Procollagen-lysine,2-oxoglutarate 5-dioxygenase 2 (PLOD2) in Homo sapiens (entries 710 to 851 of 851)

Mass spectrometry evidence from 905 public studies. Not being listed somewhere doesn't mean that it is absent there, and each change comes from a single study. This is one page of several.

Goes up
human naive pluripotent stem cells differentiated in 2D culture toward trophectoderm; 2% DMSO vs N2B27 medium without DMSO: 2x
human U2OS cells; EL133 vs Bardoxolone: 1.8x (n=4)
human UM-Chor1 chordoma cells expressing Cas9; TBXT-inhibiting DARPin D4 vs control DARPin E3_5, both with non-targeting sgRNA: 3.2x (n=3)
human UM-Chor1 chordoma cells expressing Cas9; TBXT-inhibiting DARPin D4 vs control DARPin E3_5, both with IGFBP3 knockout: 1.9x (n=3)
secreted proteins in culture medium of human WI-26 fibroblasts; GRASP55 knockout vs wild type: 2.9x (n=4)
human WI-38 fibroblast cells; aging vs control: 2.4x

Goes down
human 22Rv1 prostate cancer cells vs human RWPE-1 benign prostate epithelial cells; 22Rv1 prostate cancer cells vs benign RWPE-1 cells, both in MEM: 4.6x (n=3)
human A1847 ovarian cancer cells; dBET6-resistant vs parental: 2.5x (n=4)
human A1847 ovarian cancer cells; thalidomide-degrader-resistant vs parental: 4.9x (n=4)
human A375 melanoma cells; CR-1-31-B (10 nM, 36 h) vs DMSO: 1.9x (n=4)
BRAF-inhibitor-resistant human A375R melanoma cells selected with PLX4032; CR-1-31-B (10 nM, 36 h) vs DMSO: 1.9x (n=4)
human A673 Ewing sarcoma cells; 3D culture vs 2D adherent culture, control shGFP cells: 1.3x (n=3)
albumin-depleted amniotic fluid from pregnant women; about 26 weeks vs about 20 weeks of gestation: 2x (n=7)
albumin-depleted amniotic fluid from pregnant women; about 31-33 weeks vs about 20 weeks of gestation: 2.5x (n=7)
extracellular vesicles isolated from human amniotic fluid; term vs second trimester gestation: 8.1x (n=6)
human ASC/TERT1 adipose-derived mesenchymal stem cells carrying an empty vector; osteogenic induction for 14 days vs growth medium (day 0), mock control cells: 1.5x (n=3)
human ASC/TERT1 adipose-derived mesenchymal stem cells carrying a control shRNA vector; osteogenic induction for 14 days vs growth medium (day 0), control shRNA cells: 3.5x (n=3)
human bone marrow-derived mesenchymal stromal cells expanded in culture; adipogenic differentiation (14 days) vs undifferentiated: 1.6x (n=5)
brain organoids derived from human induced pluripotent stem cells; prototypic OROV BeAn infection vs mock: 1.7x (n=3)
human BT-549 breast cancer cells vs human MCF-10A breast epithelial cells; BT-549 triple-negative breast cancer cells vs non-tumorigenic MCF-10A cells: 1.7x (n=9)
human Calu-3 cells; SARS-CoV-2 infection (24 h) vs mock: 1.6x (n=3)
cultured human cancer cells; IMT1 (96 h) vs untreated: 4.4x (n=5)
engineered cardiac microtissues from human embryonic stem cell-derived cardiomyocytes and fibroblasts; hESC-macrophage engraftment vs no macrophages, day 3: 1.5x (n=7)
engineered cardiac microtissues from human embryonic stem cell-derived cardiomyocytes and fibroblasts; hESC-macrophage engraftment vs no macrophages, day 14: 2.3x (n=9)
human cerebral organoids derived from stem cells; day 120 vs day 0 of differentiation: 1.6x (n=4)
CT5-3hTERT cancer-associated fibroblast spheroids; everolimus vs DMSO: 1.6x (n=3)
cultured human cells; covalent PIN1 inhibitor CL41 vs DMSO: 1.4x (n=2)
cultured human cells (FamC set); Torin vs DMSO: 1.3x (n=4)
cultured human cells; FBL knockdown vs scrambled control, 48 h: 1.4x (n=3)
cultured human cells; FBL knockdown vs scrambled control, 96 h: 1.8x (n=3)
human cultured cells; cysteine vs untreated: 2.6x (n=3)
patient-derived human glioblastoma stem cells; LAMP2A knockdown vs control: 1.8x (n=4)
human HCT116 cells with auxin-inducible degron-tagged UPF1; auxin-induced UPF1 depletion (18 h) vs DMSO: 1.5x (n=5)
human HCT116 cells with auxin-inducible degron-tagged UPF1; auxin-induced UPF1 depletion (24 h) vs DMSO: 2.2x (n=4)
human HEK293 cells; BI03058451 (1 µM, 24 h) vs DMSO: 1.6x (n=3)
human HEK293 cells; cycloheximide (100 µg/ml, 24 h) vs DMSO: 1.6x (n=3)
human HEK293 cells; CC-885 (1 µM, 24 h) vs DMSO: 1.6x (n=3)
human HEK cells with inducible His-tagged SPG7; doxycycline-induced SPG7 E409Q vs uninduced (DMSO): 1.6x (n=5)
human Hep3B hepatoma cells with endogenous PNPLA3 (HiBiT-tagged); PNPLA3-I148M vs wild-type PNPLA3: 1.4x (n=8)
human Hep3B hepatoma cells with endogenous PNPLA3 (HiBiT-tagged); PNPLA3-I148M vs wild-type PNPLA3, both treated with oleic acid for 16 h: 1.4x (n=8)
human embryonic stem cell-derived skeletal muscle myotubes (GENEA016 line) differentiated in culture; testosterone, follistatin and myokine cocktail combined vs untreated: 1.7x (n=3)
human embryonic stem cell-derived skeletal muscle myotubes (GENEA016 line) differentiated in culture; follistatin vs untreated: 1.5x (n=3)
ionizing radiation-induced senescent human hTERT RPE-1 cells; PRDX6 siRNA vs non-targeting siRNA, in senescent cells: 2x (n=8)
secretome (conditioned medium) of human Huh-7 cells; 5 uM alpha-amanitin (24 h) vs DMSO control: 1.8x (n=2)
human Huh7.5 hepatoma cells transduced with lentivirus; dengue virus 2 infection vs mock, in empty-vector control cells: 2.3x (n=5)
human iPSC-derived cells carrying doxycycline-inducible NGN2, cultured feeder-free; day 7 of neuronal induction vs undifferentiated iPSCs: 3.8x (n=3)
human iPSC-derived cells carrying doxycycline-inducible NGN2, cultured feeder-free; day 14 of neuronal induction vs undifferentiated iPSCs: 3.5x (n=3)
human induced pluripotent stem cells 201B7 vs human dermal fibroblasts HDF1388 in culture; iPSC 201B7 vs parental dermal fibroblasts: 5.3x (n=3)
human iPSC-derived microglia-like cells; 1000 nM PTN vs untreated: 1.9x (n=4)
iPSC-derived neurons expressing FUS-eGFP; 10 nM obatoclax (24 h) vs DMSO, in P525L mutant FUS-eGFP neurons: 1.8x
human NGN3-inducible iPSC-derived neurons (NGN3m line) differentiated in culture; day 5 vs day 3 of doxycycline-induced NGN3 differentiation: 1.6x (n=3)
kidney organoids differentiated from human induced pluripotent stem cells; day 34 vs day 22 of differentiation: 1.7x (n=3)
immortalized human KM155C25 skeletal muscle satellite cells; differentiation day 1 (24 h) vs proliferating myoblasts (day -1): 1.4x (n=3)
immortalized human KM155C25 skeletal muscle satellite cells; differentiation day 2 (48 h) vs proliferating myoblasts (day -1): 2x (n=3)
immortalized human KM155C25 skeletal muscle satellite cells; differentiation day 3 (72 h) vs proliferating myoblasts (day -1): 2.5x (n=3)
immortalized human KM155C25 skeletal muscle satellite cells; differentiation day 4 (96 h) vs proliferating myoblasts (day -1): 2.7x (n=3)
human LNCaP prostate cancer cells vs human RWPE-1 benign prostate epithelial cells; LNCaP prostate cancer cells vs benign RWPE-1 cells, both in MEM: 2.4x (n=3)
human LUHMES cells differentiated towards neurons in culture; day 15 of differentiation vs day 0, wild type: 1.8x (n=3)
human MCF7 breast cancer cells; STARD7 shRNA knockdown vs control shRNA: 2x (n=3)
human MCF7 breast cancer cells; long-term estrogen-deprived (LTED) vs parental, both serum-starved and unstimulated: 4.1x (n=3)
human MCF7 breast cancer cells; tamoxifen-resistant (TAMR) vs parental, both serum-starved and unstimulated: 5.7x (n=3)
human MCF7 breast cancer cells; long-term estrogen-deprived (LTED) cells in their own estrogen-free medium vs parental cells in normal medium: 4.5x (n=3)
human MCF7 breast cancer cells; tamoxifen-resistant (TAMR) cells with 4-hydroxytamoxifen vs parental cells in normal medium: 4.2x (n=3)
human MCF7 breast cancer cells; long-term estrogen deprivation vs parental regular medium: 5.6x (n=3)
human MD55A3 melanoma cells; IFNγ (250 U/ml, 48 h) vs untreated: 2.7x (n=2)
human MDA-MB-231 breast cancer cells; PLXNB2 siRNA knockdown vs control siRNA, both as clusters: 2x (n=3)
human MDA-MB-231 triple-negative breast cancer cells; TR-57 (150 nM, 48 h) vs DMSO vehicle: 2x (n=11)
human MDA-MB-231 breast cancer cells vs human MCF-10A breast epithelial cells; MDA-MB-231 triple-negative breast cancer cells vs non-tumorigenic MCF-10A cells: 7.7x (n=9)
human MRC-5 lung fibroblast cells; baicalein vs control, both stimulated with TGF-β1: 3.4x (n=3)
immortalized human skeletal muscle cells (7304.1 line) in differentiation medium vs immortalized human skeletal muscle cells (7304.1 line) in proliferation medium; differentiation medium vs proliferation medium: 1.9x (n=3)
primary human myotubes differentiated in culture from skeletal muscle myoblasts in serum-free medium; day 10 vs day 1 of differentiation, without IGF1: 3x (n=4)
primary human myotubes differentiated in culture from skeletal muscle myoblasts in serum-free medium; day 10 vs day 1 of differentiation, with IGF1: 1.9x (n=4)
human NCI-H1944 lung adenocarcinoma cells; IFN-γ (48 h) vs no IFN-γ, both with negative control siRNA: 1.5x (n=3)
pancreatic cells differentiated in vitro from human embryonic stem cell line HUES8; day 59 duct-like organoids vs day 13 pancreatic progenitors: 1.3x (n=3)
human PC-3 prostate cancer cells; β-boswellic acid (50 µM, 48 h) vs untreated: 1.5x (n=3)
human RD embryonal rhabdomyosarcoma cells; STAU1 knockdown vs control: 1.6x (n=3)
human ReNcell neural stem cells differentiated into neurons; day 8 vs day 0 of neuronal induction, 2D culture: 1.6x (n=2)
human ReNcell neural stem cells differentiated into neurons; day 18 vs day 0 of neuronal induction, 2D culture: 1.6x (n=2)
human RPTEC/TERT1 renal proximal tubular epithelial cells; FLCN knockout vs FLCN wild-type: 2.5x (n=3)
human RWPE-1 benign prostate epithelial cells; KSFM vs MEM culture medium in RWPE-1 cells: 2.2x (n=3)
human SKOV3 ovarian cancer cells; PIK3R2 siRNA vs nonspecific siRNA: 1.7x (n=3)
sonicate fluid from arthroplasty components removed at revision surgery from people; periprosthetic joint infection vs non-infectious arthroplasty failure: 2x (n=24)
human SUM159 breast cancer cells; MZ1-resistant vs parental: 2.9x (n=4)
human SW620 colorectal adenocarcinoma cells vs human SW480 colorectal adenocarcinoma cells; SW620 vs SW480 cells: 1.3x (n=3)
human THP-1 monocytic cells; 40 nM bis-HTE-dd-cGAMP for 18 h vs untreated: 1.6x (n=4)
human U251 glioblastoma cells; 1 µM L41 (72 h) vs untreated: 1.6x (n=3)
human U251 glioblastoma cells; 10 µM L41 (72 h) vs untreated: 2.7x (n=3)
human U251 glioblastoma cells; 10 µM ALGERNON (72 h) vs untreated: 1.6x (n=3)
human U-2 OS osteosarcoma cells; 32 °C vs 37 °C in CPSF6 knockdown cells: 1.5x (n=4)
human U2OS cells; Bardoxolone vs DMSO: 1.8x (n=4)
human umbilical vein endothelial cells (HUVEC) cultured under flow or static conditions; laminar shear stress vs static: 1.6x (n=4)
human VL-17A cells (HepG2 derivative overexpressing alcohol dehydrogenase and CYP2E1); 100 mM ethanol for 48 h vs untreated: 1.9x (n=5)

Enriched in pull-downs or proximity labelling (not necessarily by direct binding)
anti-HA pull-downs from human A549 cells constitutively expressing HA-tagged proteins; HA-calnexin pull-down vs HA tag alone, mock-infected: quantified only in CNX mock (n=4)
anti-HA pull-downs of ER-enriched post-mitochondrial fractions from human A549 cells; calnexin-HA pull-down vs untagged-cell pull-down, mock-infected: 32x (n=6)
anti-V5 pull-downs from human A549 cells expressing doxycycline-induced V5-tagged proteins; V5-MSR1 pull-down vs V5-EGFP pull-down, both after IFNα: quantified only in MSR1 IFN (n=3)
anti-HA Lyso-IP from human ARPE19 cells; TMEM192-HA Lyso-IP of wild type cells vs cells without HA tag: 2.1x (n=4)
human cerebrospinal fluid peptides in the flow-through of mixed-mode anion exchange glycopeptide enrichment; nanoparticle set B enrichment vs no nanoparticles: quantified only in Nanoparticle B (n=2)
anti-FLAG pull-downs from human cells expressing FLAG-tagged constructs; RP11-433J24.5 microprotein pull-down vs FLAG control: quantified only in RP11-433J24.5 bait (n=3)
streptavidin pull-downs of biotinylated proteins from human HEK293 Flp-In T-REx cells; BioID2-RPA1 pull-down vs parental cells without bait, untreated: quantified only in RPA1 untreated (n=3)
streptavidin pull-downs of biotinylated proteins from human HEK293 Flp-In T-REx cells; BioID2-RPA3 pull-down vs parental cells without bait, untreated: quantified only in RPA3 untreated (n=3)
antibody-guided proximity-labeling pull-downs from human HEK293T cells; anti-TOMM20 antibody vs control IgG: 7.7x (n=3)
streptavidin pull-downs of biotinylated proteins from human HEK293T cells transiently expressing APEX2 fusion proteins; GPER1-APEX2 proximity labelling vs APEX2-NES control: 12x (n=3)
streptavidin pull-downs of biotinylated proteins from human HEK293T cells transiently expressing APEX2 fusion proteins; GPER1-APEX2 with estradiol vs APEX2-NES control: 12x (n=3)
anti-FLAG pull-downs from human HEK293T cells transfected with N-terminal Strep-Flag-tagged constructs; CEP70 CC1-2 fragment pull-down vs RAF1 control pull-down: 2.3x (n=6)
human HEK293T cells expressing EMC3-mScarlet epitope-tag constructs; ER-tag anti-HA IP vs control-tag IP: 180x (n=3)
streptavidin pull-downs of newly synthesized extracellular matrix proteins from human NCI-H358 lung carcinoma cell tumoroids; Ac4GalNAz-labelled pull-down vs vehicle (DMSO) pull-down: quantified only in tumoroid Ac4GalNAz (n=4)
streptavidin pull-downs from a human pancreatic cell line (KP4, Suit-2 or h6c7) expressing BirA* constructs; BirA*-KRasG12V pull-down vs BirA* alone, cells on plastic dishes: quantified only in KRas plastic (n=3)

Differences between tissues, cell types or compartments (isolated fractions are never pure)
Homo sapiens; embryonal carcinoma cells vs foreskin fibroblasts: quantified only in EC cells (n=3)
Homo sapiens; primary adipocytes vs stromal vascular fraction: 4.2x higher (n=7)
Homo sapiens culture medium; amniotic mesenchymal stem cell medium vs amniotic epithelial cell medium: 39x higher (n=3)
archival FFPE triple-negative breast cancer tissue, laser-microdissected cellular neighborhoods; immune-enriched vs tumor-enriched cellular neighborhood: 2.1x lower (n=4)
Homo sapiens culture medium; CAF secretome vs colorectal cancer cell secretome: 2.1x higher (n=9)
Homo sapiens; cancer-associated fibroblasts vs cancer cell lines: 14x higher (n=3)
Homo sapiens cardiac progenitor cells extracellular vesicles; P1 subpopulation vs unfractionated bulk sEVs: 3.4x lower (n=4)
small extracellular vesicles from human cardiac progenitor cell cultures, SEC-separated; P1 vs P2 subpopulation: 2.8x lower (n=4)
Homo sapiens; cultured fibroblasts vs cultured keratinocytes: 10x higher (n=5)
conditioned medium of human DiFi colorectal cancer cells; exomeres vs extracellular vesicle pellet, 3D culture: 4.3x higher (n=3)
Homo sapiens; fibroblasts vs embryonic stem cells: 5x higher (n=3)
Homo sapiens; fibroblasts vs iPSCs: 4x higher (n=3)
Homo sapiens; foreskin fibroblasts vs H9 embryonic stem cells: 3.5x higher (n=3)
Homo sapiens; foreskin fibroblasts vs HS980 embryonic stem cells: 3.6x higher (n=3)
Homo sapiens foreskin fibroblasts; nuclear vs cytoplasmic fraction, mock-infected: 5.1x lower (n=3)
Homo sapiens HEK293F cells; nuclear fraction vs cytoplasmic fraction: 2.5x lower (n=4)
human HEK293T cells expressing cleavable epitope-tagged REEP5; microsomes vs cell lysate: 2.8x higher (n=3)
human HEK293T cells expressing cleavable epitope-tagged SEC61b; microsomes vs cell lysate: 2.4x higher (n=3)
Homo sapiens; hepatic stellate cells vs hepatocytes: 230x higher (n=3)
Homo sapiens; HepG2 cells vs PH5CH hepatocytes: 5.4x lower (n=3)
Homo sapiens; HLE cells vs PH5CH hepatocytes: 2.4x lower (n=3)
Homo sapiens; HUVECs vs iPSCs: 23x higher (n=3)
Homo sapiens; hiPS cells vs HEK293 cells, both carrying inducible KRAB-dCas9: 3x lower (n=3)
Homo sapiens; KURAMOCHI vs OVSAHO cells: 14x higher (n=6)
Homo sapiens; KURAMOCHI vs NIHOVCAR3 cells: 6.7x higher (n=6)
Homo sapiens; KURAMOCHI vs CAOV3 cells: 1.8x higher (n=6)
Homo sapiens; liver sinusoidal endothelial cells vs hepatocytes: 34x higher (n=3)
extracellular vesicles from human MDA-MB-231 breast cancer cells; MoVes vs small EVs: 5.9x higher (n=3)
Homo sapiens; stroma vs tumor epithelium: 3.6x higher (n=15)
Homo sapiens; RKO cells vs iPSCs: 15x lower (n=3)
Homo sapiens; SCC-25 cells vs HSC-6 cells: 2.4x higher (n=3)
Homo sapiens; subacromial bursa vs supraspinatus tendon: 2.7x lower (n=7)
Homo sapiens; fibroblast-like synoviocytes vs mesenchymal stromal cells: 4.9x lower (n=5)
Homo sapiens trophectoderm stem cells; extracellular vesicles vs whole cell lysate: 2.1x lower (n=6)
Homo sapiens; whole adipose tissue vs stromal vascular fraction: 3.1x higher (n=7)